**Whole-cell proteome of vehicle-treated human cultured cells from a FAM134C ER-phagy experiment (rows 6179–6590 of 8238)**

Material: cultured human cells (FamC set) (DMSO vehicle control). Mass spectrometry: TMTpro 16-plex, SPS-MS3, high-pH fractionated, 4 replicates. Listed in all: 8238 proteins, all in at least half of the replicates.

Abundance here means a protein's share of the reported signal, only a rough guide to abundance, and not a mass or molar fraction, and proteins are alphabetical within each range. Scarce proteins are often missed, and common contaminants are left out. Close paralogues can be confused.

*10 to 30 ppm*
* ABLIM3, Actin-binding LIM protein 3
* ABRACL, Costars family protein ABRACL
* ACAD11, Acyl-CoA dehydrogenase family member 11
* ADAT1, tRNA-specific adenosine deaminase 1
* ADCY6, Adenylate cyclase type 6
* ADCY7, Adenylate cyclase type 7
* ADGRB1, Adhesion G protein-coupled receptor B1
* AGFG2, Arf-GAP domain and FG repeat-containing protein 2
* ALG10, Dol-P-Glc:Glc(2)Man(9)GlcNAc(2)-PP-Dol alpha-1,2-glucosyltransferase
* ALG13, UDP-N-acetylglucosamine transferase subunit ALG13
* AMBRA1, Activating molecule in BECN1-regulated autophagy protein 1
* ANAPC10, Anaphase-promoting complex subunit 10
* ANAPC16, Anaphase-promoting complex subunit 16
* ANKRD40, Ankyrin repeat domain-containing protein 40
* ANTKMT, Adenine nucleotide translocase lysine N-methyltransferase
* AP5M1, AP-5 complex subunit mu-1
* AP5S1, AP-5 complex subunit sigma-1
* APEX2, DNA-(apurinic or apyrimidinic site) endonuclease 2
* APOO, MICOS complex subunit MIC26
* ARHGAP18, Rho GTPase-activating protein 18
* ARID5B, AT-rich interactive domain-containing protein 5B
* ASAP3, Arf-GAP with SH3 domain, ANK repeat and PH domain-containing protein 3
* ATG13, Autophagy-related protein 13
* ATN1, Atrophin-1
* ATP2B2, Plasma membrane calcium-transporting ATPase 2
* ATPAF2, ATP synthase mitochondrial F1 complex assembly factor 2
* AVEN, Cell death regulator Aven
* BLOC1S2, Biogenesis of lysosome-related organelles complex 1 subunit 2
* BLOC1S6, Biogenesis of lysosome-related organelles complex 1 subunit 6
* BMAL1, Basic helix-loop-helix ARNT-like protein 1
* BRD9, Bromodomain-containing protein 9
* BRPF3, Bromodomain and PHD finger-containing protein 3
* C14orf119, Uncharacterized protein C14orf119
* C15orf39, Uncharacterized protein C15orf39
* C15orf40, UPF0235 protein C15orf40
* C16orf87, UPF0547 protein C16orf87
* C18orf32, UPF0729 protein C18orf32
* C1D, Nuclear nucleic acid-binding protein C1D
* C1orf43, Protein C1orf43
* CAPN15, Calpain-15
* CASP9, Caspase-9
* CASTOR2, Cytosolic arginine sensor for mTORC1 subunit 2
* CC2D2A, Coiled-coil and C2 domain-containing protein 2A
* CCDC14, Coiled-coil domain-containing protein 14
* CCHCR1, Coiled-coil alpha-helical rod protein 1
* CCNT2, Cyclin-T2
* CDC25B, M-phase inducer phosphatase 2
* CDCA7L, Cell division cycle-associated 7-like protein
* CDS2, Phosphatidate cytidylyltransferase 2
* CEP112, Centrosomal protein of 112 kDa
* CEP20, Centrosomal protein 20
* CGB3, Choriogonadotropin subunit beta 3
* CHCHD2, Coiled-coil-helix-coiled-coil-helix domain-containing protein 2
* CLN5, Bis(monoacylglycero)phosphate synthase CLN5
* CNOT4, CCR4-NOT transcription complex subunit 4
* CNPY4, Protein canopy homolog 4
* COMMD2, COMM domain-containing protein 2
* COQ4, Ubiquinone biosynthesis protein COQ4 homolog, mitochondrial
* COQ7, NADPH-dependent 3-demethoxyubiquinone 3-hydroxylase, mitochondrial
* COQ8A, Atypical kinase COQ8A, mitochondrial
* COX20, Cytochrome c oxidase assembly protein COX20, mitochondrial
* COX7A2, Cytochrome c oxidase subunit 7A2, mitochondrial
* CRBN, Protein cereblon
* CRIP2, Cysteine-rich protein 2
* CRTC3, CREB-regulated transcription coactivator 3
* CSDC2, Cold shock domain-containing protein C2
* CSF2RA, Granulocyte-macrophage colony-stimulating factor receptor subunit alpha
* CTBS, Di-N-acetylchitobiase
* CUEDC1, CUE domain-containing protein 1
* CXorf38, Uncharacterized protein CXorf38
* CYP4F11, Cytochrome P450 4F11
* DALRD3, DALR anticodon-binding domain-containing protein 3
* DCTN5, Dynactin subunit 5
* DDHD2, Triacylglycerol hydrolase DDHD2
* DDX59, Probable ATP-dependent RNA helicase DDX59
* DEGS1, Sphingolipid delta(4)-desaturase DES1
* DHRS1, Dehydrogenase/reductase SDR family member 1
* DMXL2, DmX-like protein 2
* DOHH, Deoxyhypusine hydroxylase
* DR1, Protein Dr1
* DUSP14, Dual specificity protein phosphatase 14
* DVL2, Segment polarity protein dishevelled homolog DVL-2
* DYRK1A, Dual specificity tyrosine-phosphorylation-regulated kinase 1A
* EEIG2, EEIG family member 2
* EFNB1, Ephrin-B1
* EHD3, EH domain-containing protein 3
* ELF2, ETS-related transcription factor Elf-2
* EML1, Echinoderm microtubule-associated protein-like 1
* ENGASE, Cytosolic endo-beta-N-acetylglucosaminidase
* ENPP1, Ectonucleotide pyrophosphatase/phosphodiesterase family member 1
* EPPK1, Epiplakin
* ETV3, ETS translocation variant 3
* EXTL2, Exostosin-like 2
* FAM117B, Protein FAM117B
* FAM193A, Protein FAM193A
* FAM204A, Protein FAM204A
* FAM210B, Protein FAM210B, mitochondrial
* FAM234A, Protein FAM234A
* FAM76A, Protein FAM76A
* FANCB, Fanconi anemia group B protein
* FANCG, Fanconi anemia group G protein
* FASTKD3, FAST kinase domain-containing protein 3, mitochondrial
* FBXL17, F-box/LRR-repeat protein 17
* FBXO5, F-box only protein 5
* FBXW11, F-box/WD repeat-containing protein 11
* FIG4, Polyphosphoinositide phosphatase
* FKBP1A, Peptidyl-prolyl cis-trans isomerase FKBP1A
* FLYWCH2, FLYWCH family member 2
* FOXJ2, Forkhead box protein J2
* FTL, Ferritin light chain
* GAS2L1, GAS2-like protein 1
* GEM, GTP-binding protein GEM
* GINM1, Glycoprotein integral membrane protein 1
* GK, Glycerol kinase
* GLUD2, Glutamate dehydrogenase 2, mitochondrial
* GNAI1, Guanine nucleotide-binding protein G(i) subunit alpha-1
* GNG5, Guanine nucleotide-binding protein G(I)/G(S)/G(O) subunit gamma-5
* GNPTAB, N-acetylglucosamine-1-phosphotransferase subunits alpha/beta
* GPALPP1, GPALPP motifs-containing protein 1
* GPRASP2, G-protein coupled receptor-associated sorting protein 2
* GPS2, G protein pathway suppressor 2
* GTF2A1, Transcription initiation factor IIA subunit 1
* GTF2A2, Transcription initiation factor IIA subunit 2
* GTPBP8, GTP-binding protein 8
* GULP1, PTB domain-containing engulfment adapter protein 1
* HDDC2, 5'-deoxynucleotidase HDDC2
* HECA, Headcase protein homolog
* HIVEP2, Transcription factor HIVEP2
* HOXB9, Homeobox protein Hox-B9
* HPS3, BLOC-2 complex member HPS3
* HRH1, Histamine H1 receptor
* IFIT3, Interferon-induced protein with tetratricopeptide repeats 3
* IFT52, Intraflagellar transport protein 52 homolog
* INPP1, Inositol polyphosphate 1-phosphatase
* IPPK, Inositol-pentakisphosphate 2-kinase
* IQCJ-SCHIP1, IQCJ-SCHIP1 readthrough transcript protein
* ITGA4, Integrin alpha-4
* ITGB3BP, Centromere protein R
* ITM2B, Integral membrane protein 2B
* KCTD1, BTB/POZ domain-containing protein KCTD1
* KDM5B, Lysine-specific demethylase 5B
* KIAA0930, Uncharacterized protein KIAA0930
* KIF13A, Kinesin-like protein KIF13A
* KIF1A, Kinesin-like protein KIF1A
* KLHL25, Kelch-like protein 25
* KLHL5, Kelch-like protein 5
* KPNA5, Importin subunit alpha-6
* LAGE3, EKC/KEOPS complex subunit LAGE3
* LAMTOR3, Ragulator complex protein LAMTOR3
* LAMTOR5, Ragulator complex protein LAMTOR5
* LCMT2, tRNA wybutosine-synthesizing protein 4
* LMBRD2, G-protein coupled receptor-associated protein LMBRD2
* LPCAT4, Lysophospholipid acyltransferase LPCAT4
* LRCH4, Leucine-rich repeat and calponin homology domain-containing protein 4
* LRRC4B, Leucine-rich repeat-containing protein 4B
* LRRC4C, Leucine-rich repeat-containing protein 4C
* LZTR1, Leucine-zipper-like transcriptional regulator 1
* LZTS2, Leucine zipper putative tumor suppressor 2
* MAGEA11, Melanoma-associated antigen 11
* MAGEA8, Melanoma-associated antigen 8
* MAP9, Microtubule-associated protein 9
* MAPK9, Mitogen-activated protein kinase 9
* MAPKBP1, Mitogen-activated protein kinase-binding protein 1
* MCEE, Methylmalonyl-CoA epimerase, mitochondrial
* MCM8, DNA helicase MCM8
* MCUR1, Mitochondrial calcium uniporter regulator 1
* MED22, Mediator of RNA polymerase II transcription subunit 22
* MED29, Mediator of RNA polymerase II transcription subunit 29
* METTL1, tRNA (guanine-N(7)-)-methyltransferase
* MFF, Mitochondrial fission factor
* MGAT1, Alpha-1,3-mannosyl-glycoprotein 2-beta-N-acetylglucosaminyltransferase
* MGMT, Methylated-DNA--protein-cysteine methyltransferase
* MICOS13, MICOS complex subunit MIC13
* MLYCD, Malonyl-CoA decarboxylase, mitochondrial
* MMAA, Methylmalonic aciduria type A protein, mitochondrial
* MMGT1, ER membrane protein complex subunit 5
* MPZL1, Myelin protein zero-like protein 1
* MRPL23, Large ribosomal subunit protein uL23m
* MRPL34, Large ribosomal subunit protein bL34m
* MSL3, MSL complex subunit 3
* MSLN, Mesothelin
* MT-ND5, NADH-ubiquinone oxidoreductase chain 5
* MTARC1, Mitochondrial amidoxime-reducing component 1
* MTHFR, Methylenetetrahydrofolate reductase (NADPH)
* MTRF1, Peptide chain release factor 1, mitochondrial
* MUS81, Structure-specific endonuclease subunit MUS81
* MYORG, Myogenesis-regulating glycosidase
* NAA16, N-alpha-acetyltransferase 16, NatA auxiliary subunit
* NAA20, N-alpha-acetyltransferase 20
* NAA38, N-alpha-acetyltransferase 38, NatC auxiliary subunit
* NADSYN1, Glutamine-dependent NAD(+) synthetase
* NAGPA, N-acetylglucosamine-1-phosphodiester alpha-N-acetylglucosaminidase
* NAV3, Neuron navigator 3
* NDUFA11, NADH dehydrogenase [ubiquinone] 1 alpha subcomplex subunit 11
* NDUFAF3, NADH dehydrogenase [ubiquinone] 1 alpha subcomplex assembly factor 3
* NDUFAF6, NADH dehydrogenase (ubiquinone) complex I, assembly factor 6
* NDUFB1, NADH dehydrogenase [ubiquinone] 1 beta subcomplex subunit 1
* NEU1, Sialidase-1
* NFATC3, Nuclear factor of activated T-cells, cytoplasmic 3
* NFYB, Nuclear transcription factor Y subunit beta
* NHSL1, NHS-like protein 1
* NKAP, NF-kappa-B-activating protein
* NKAPD1, Uncharacterized protein NKAPD1
* NLRP10, NACHT, LRR and PYD domains-containing protein 10
* NLRX1, NLR family member X1
* NOCT, Nocturnin
* NOPCHAP1, NOP protein chaperone 1
* NOTCH1, Neurogenic locus notch homolog protein 1
* NPEPL1, Probable aminopeptidase NPEPL1
* NSUN3, tRNA (cytosine(34)-C(5))-methyltransferase, mitochondrial
* NTAN1, Protein N-terminal asparagine amidohydrolase
* NUDT12, NAD-capped RNA hydrolase NUDT12
* NUS1, Dehydrodolichyl diphosphate synthase complex subunit NUS1
* OGFRL1, Opioid growth factor receptor-like protein 1
* OPHN1, Oligophrenin-1
* OSBPL1A, Oxysterol-binding protein-related protein 1
* OSTM1, Osteopetrosis-associated transmembrane protein 1
* OTULINL, Inactive ubiquitin thioesterase OTULINL
* OXR1, Oxidation resistance protein 1
* PAAF1, Proteasomal ATPase-associated factor 1
* PABPC5, Polyadenylate-binding protein 5
* PAGE2, P antigen family member 2
* PAN3, PAN2-PAN3 deadenylation complex subunit PAN3
* PCNX3, Pecanex-like protein 3
* PCYT1A, Choline-phosphate cytidylyltransferase A
* PDSS1, All trans-polyprenyl-diphosphate synthase PDSS1
* PHAF1, Phagosome assembly factor 1
* PHLPP2, PH domain leucine-rich repeat-containing protein phosphatase 2
* PI4KB, Phosphatidylinositol 4-kinase beta
* PIP4P2, Type 2 phosphatidylinositol 4,5-bisphosphate 4-phosphatase
* PLEKHA1, Pleckstrin homology domain-containing family A member 1
* PLEKHB2, Pleckstrin homology domain-containing family B member 2
* PLEKHF2, Pleckstrin homology domain-containing family F member 2
* PLPP1, Phospholipid phosphatase 1
* PLPP2, Phospholipid phosphatase 2
* POP7, Ribonuclease P protein subunit p20
* POTEF, POTE ankyrin domain family member F
* PPFIBP2, Liprin-beta-2
* PPP3CB, Serine/threonine-protein phosphatase 2B catalytic subunit beta isoform
* PRKAB1, 5'-AMP-activated protein kinase subunit beta-1
* PRKCE, Protein kinase C epsilon type
* PROSER1, Proline and serine-rich protein 1
* PRR14, Proline-rich protein 14
* PRTFDC1, Phosphoribosyltransferase domain-containing protein 1
* PTCD2, Pentatricopeptide repeat-containing protein 2, mitochondrial
* PTPN9, Tyrosine-protein phosphatase non-receptor type 9
* PTRH1, Peptidyl-tRNA hydrolase
* PTS, 6-pyruvoyl tetrahydrobiopterin synthase
* PWWP3A, PWWP domain-containing DNA repair factor 3A
* R3HDM1, R3H domain-containing protein 1
* RAB15, Ras-related protein Rab-15
* RAB2B, Ras-related protein Rab-2B
* RAB3A, Ras-related protein Rab-3A
* RAD52, DNA repair protein RAD52 homolog
* RAP2C, Ras-related protein Rap-2c
* RASSF7, Ras association domain-containing protein 7
* RBM4, RNA-binding protein 4
* RBMS1, RNA-binding motif, single-stranded-interacting protein 1
* RCOR2, REST corepressor 2
* REPIN1, DNA-binding protein REPIN1
* REXO1, RNA exonuclease 1 homolog
* RFWD3, E3 ubiquitin-protein ligase RFWD3
* RHBDF1, Inactive rhomboid protein 1
* RHOBTB3, Rho-related BTB domain-containing protein 3
* RILPL1, RILP-like protein 1
* RNF139, E3 ubiquitin-protein ligase RNF139
* RNF167, E3 ubiquitin-protein ligase RNF167
* RNF5, E3 ubiquitin-protein ligase RNF5
* RNPC3, RNA-binding region-containing protein 3
* ROR2, Tyrosine-protein kinase transmembrane receptor ROR2
* RPGRIP1L, Protein fantom
* RTKN, Rhotekin
* RUNX3, Runt-related transcription factor 3
* RUSC1, AP-4 complex accessory subunit RUSC1
* SCAMP2, Secretory carrier-associated membrane protein 2
* SCAPER, S phase cyclin A-associated protein in the endoplasmic reticulum
* SDCCAG8, Serologically defined colon cancer antigen 8
* SDR39U1, Epimerase family protein SDR39U1
* SELENOO, Protein adenylyltransferase SelO, mitochondrial
* SEMA4D, Semaphorin-4D
* SERPINE1, Plasminogen activator inhibitor 1
* SEZ6L2, Seizure 6-like protein 2
* SFMBT1, Scm-like with four MBT domains protein 1
* SGMS2, Phosphatidylcholine:ceramide cholinephosphotransferase 2
* SGO1, Shugoshin 1
* SHARPIN, Sharpin
* SHQ1, Protein SHQ1 homolog
* SHROOM1, Protein Shroom1
* SHROOM2, Protein Shroom2
* SIAE, Sialate O-acetylesterase
* SIKE1, Suppressor of IKBKE 1
* SIRT3, NAD-dependent protein deacetylase sirtuin-3, mitochondrial
* SIRT5, NAD-dependent protein deacylase sirtuin-5, mitochondrial
* SIRT7, NAD-dependent protein deacetylase sirtuin-7
* SLBP, Histone RNA hairpin-binding protein
* SLC15A4, Solute carrier family 15 member 4
* SLC20A2, Sodium-dependent phosphate transporter 2
* SLC30A6, Zinc transporter 6
* SLC35C1, GDP-fucose transporter 1
* SLC35E1, Solute carrier family 35 member E1
* SLC35F6, Solute carrier family 35 member F6
* SLC37A4, Glucose-6-phosphate exchanger SLC37A4
* SLC5A3, Sodium/myo-inositol cotransporter
* SLC9A6, Sodium/hydrogen exchanger 6
* SMAD2, Mothers against decapentaplegic homolog 2
* SMIM13, Small integral membrane protein 13
* SNAP25, Synaptosomal-associated protein 25
* SNRNP48, U11/U12 small nuclear ribonucleoprotein 48 kDa protein
* SNTA1, Alpha-1-syntrophin
* SNX16, Sorting nexin-16
* SNX21, Sorting nexin-21
* SNX24, Sorting nexin-24
* SNX29, Sorting nexin-29
* SPICE1, Spindle and centriole-associated protein 1
* SPOP, Speckle-type POZ protein
* SREBF2, Sterol regulatory element-binding protein 2
* STARD7, StAR-related lipid transfer protein 7, mitochondrial
* STK11, Serine/threonine-protein kinase STK11
* STK17B, Serine/threonine-protein kinase 17B
* STK33, Serine/threonine-protein kinase 33
* STX10, Syntaxin-10
* STX1B, Syntaxin-1B
* STYX, Serine/threonine/tyrosine-interacting protein
* SUFU, Suppressor of fused homolog
* SULT1A1, Sulfotransferase 1A1
* SUPT4H1, Transcription elongation factor SPT4
* SUSD5, Sushi domain-containing protein 5
* SYDE1, Rho GTPase-activating protein SYDE1
* SYP, Synaptophysin
* TAF11, Transcription initiation factor TFIID subunit 11
* TAF1A, TATA box-binding protein-associated factor RNA polymerase I subunit A
* TAMM41, Phosphatidate cytidylyltransferase, mitochondrial
* TBPL1, TATA box-binding protein-like 1
* TECPR1, Tectonin beta-propeller repeat-containing protein 1
* TEDC2, Tubulin epsilon and delta complex protein 2
* THEM6, Protein THEM6
* TIAM1, Rho guanine nucleotide exchange factor TIAM1
* TICRR, Treslin
* TIMM10B, Mitochondrial import inner membrane translocase subunit Tim10 B
* TIMM29, Mitochondrial import inner membrane translocase subunit Tim29
* TIMM8B, Mitochondrial import inner membrane translocase subunit Tim8 B
* TIMM9, Mitochondrial import inner membrane translocase subunit Tim9
* TIMP2, Metalloproteinase inhibitor 2
* TLCD4, TLC domain-containing protein 4
* TLE1, Transducin-like enhancer protein 1
* TMEM120A, Transmembrane protein 120A
* TMEM126B, Complex I assembly factor TMEM126B, mitochondrial
* TMEM131L, Transmembrane protein 131-like
* TMEM14C, Transmembrane protein 14C
* TMEM186, Transmembrane protein 186
* TMEM19, Transmembrane protein 19
* TMEM192, Transmembrane protein 192
* TMEM231, Transmembrane protein 231
* TMEM242, Transmembrane protein 242
* TMEM68, DGAT1/2-independent enzyme synthesizing storage lipids
* TMX4, Thioredoxin-related transmembrane protein 4
* TNKS, Poly [ADP-ribose] polymerase tankyrase-1
* TOR3A, Torsin-3A
* TOR4A, Torsin-4A
* TPBG, Trophoblast glycoprotein
* TPPP, Tubulin polymerization-promoting protein
* TPST2, Protein-tyrosine sulfotransferase 2
* TRADD, Tumor necrosis factor receptor type 1-associated DEATH domain protein
* TRIM11, E3 ubiquitin-protein ligase TRIM11
* TRIM58, E3 ubiquitin-protein ligase TRIM58
* TRIM65, E3 ubiquitin-protein ligase TRIM65
* TRPT1, tRNA 2'-phosphotransferase 1
* TSSC4, U5 small nuclear ribonucleoprotein TSSC4
* TTC19, Tetratricopeptide repeat protein 19, mitochondrial
* TTC31, Tetratricopeptide repeat protein 31
* TYW3, tRNA wybutosine-synthesizing protein 3 homolog
* UBA52, Ubiquitin-ribosomal protein eL40 fusion protein
* UBE2B, Ubiquitin-conjugating enzyme E2 B
* UBE2D3, Ubiquitin-conjugating enzyme E2 D3
* UBXN2A, UBX domain-containing protein 2A
* UNC119, Protein unc-119 homolog A
* UNG, Uracil-DNA glycosylase
* USB1, U6 snRNA phosphodiesterase 1
* UVSSA, UV-stimulated scaffold protein A
* VANGL2, Vang-like protein 2
* VPS37C, Vacuolar protein sorting-associated protein 37C
* WDR24, GATOR2 complex protein WDR24
* WRAP73, WD repeat-containing protein WRAP73
* WWP1, NEDD4-like E3 ubiquitin-protein ligase WWP1
* XIRP1, Xin actin-binding repeat-containing protein 1
* XPA, DNA repair protein complementing XP-A cells
* XYLT2, Xylosyltransferase 2
* YBEY, Endoribonuclease YbeY
* YIPF4, Protein YIPF4
* YPEL5, Protein yippee-like 5
* ZBED5, Zinc finger BED domain-containing protein 5
* ZBTB2, Zinc finger and BTB domain-containing protein 2
* ZBTB33, Transcriptional regulator Kaiso
* ZBTB38, Zinc finger and BTB domain-containing protein 38
* ZBTB45, Zinc finger and BTB domain-containing protein 45
* ZBTB7B, Zinc finger and BTB domain-containing protein 7B
* ZBTB9, Zinc finger and BTB domain-containing protein 9
* ZCCHC24, Zinc finger CCHC domain-containing protein 24
* ZCCHC4, rRNA N(6)-adenosine-methyltransferase ZCCHC4
* ZDHHC3, Palmitoyltransferase ZDHHC3
* ZFP1, Zinc finger protein 1 homolog
* ZFP30, Zinc finger protein 30 homolog
* ZFYVE21, Zinc finger FYVE domain-containing protein 21
* ZKSCAN8, Zinc finger protein with KRAB and SCAN domains 8
* ZNF146, Zinc finger protein OZF
* ZNF219, Zinc finger protein 219
* ZNF414, Zinc finger protein 414
* ZNF518A, Zinc finger protein 518A
* ZNF618, Zinc finger protein 618
* ZNF629, Zinc finger protein 629
* ZNF668, Zinc finger protein 668
* ZNF691, Zinc finger protein 691